Title: NCU03981 Elongation factor Tu GTP binding domain-containing protein in Neurospora crassa

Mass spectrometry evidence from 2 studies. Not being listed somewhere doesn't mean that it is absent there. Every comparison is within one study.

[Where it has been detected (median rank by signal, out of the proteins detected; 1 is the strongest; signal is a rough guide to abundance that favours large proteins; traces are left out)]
* conidia [no. 770 of 3600 (1 study)]
* cultured cells [no. 1500 of 3600 (1 study)]
* mycelium [no. 1600 of 3600 (1 study)]